# Proteus mirabilis Uracil phosphoribosyltransferase (upp)

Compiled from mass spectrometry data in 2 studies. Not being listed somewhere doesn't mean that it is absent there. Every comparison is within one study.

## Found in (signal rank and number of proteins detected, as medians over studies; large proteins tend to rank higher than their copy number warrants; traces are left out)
* cultured cells	no. 53 of 1700 (1 study)
* biofilm (Proteus mirabilis with Escherichia coli)	no. 270 of 5300 (1 study)
* biofilm (Proteus mirabilis with Escherichia coli with Enterococcus faecalis)	no. 280 of 5700 (1 study)
* biofilm (Proteus mirabilis with Enterococcus faecalis)	no. 300 of 5000 (1 study)